Title: Escherichia coli Rhamnosyltransferase WbbL (wbbL) [P36667]

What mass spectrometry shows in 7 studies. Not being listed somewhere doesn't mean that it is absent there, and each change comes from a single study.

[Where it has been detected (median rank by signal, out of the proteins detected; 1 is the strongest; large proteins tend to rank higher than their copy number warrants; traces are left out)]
• cultured cells (Escherichia coli with Escherichia virus T7) [rank 1600 of 2700 (1 study)]
• cultured cells [rank 1600 of 2700 (2 studies, 1300 to 2000)]

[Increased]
• CP4-57 prophage deletion vs wild type, both with pMW118 vector [Escherichia coli BW25113 cultures carrying the pMW118 vector]: 3x (n=3)
• ssrA deletion vs wild type, both with pMW118 vector [Escherichia coli BW25113 cultures carrying the pMW118 vector]: 2.1x (n=3)
• lon E240K suppressor vs rnpA49 parent, both at 30 C [Escherichia coli K-12 MG1655 cultures]: 1.7x (n=2)
• 5x rnpA49 amplification vs rnpA49 parent, both at 30 C [Escherichia coli K-12 MG1655 cultures]: 1.3x (n=2)
• 5x rnpA49 amplification vs rnpA49 parent, both at 40 C [Escherichia coli K-12 MG1655 cultures]: 1.6x (n=2)

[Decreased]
• rpoB H526Y mutant vs wild type [Escherichia coli MG1655 cultures grown to mid-log phase]: 2.7x (n=3)
• tolC ybjP double deletion vs wild type, exponential phase [Escherichia coli BW25113 cells grown in Mueller Hinton broth, exponential phase]: 3.2x (n=3)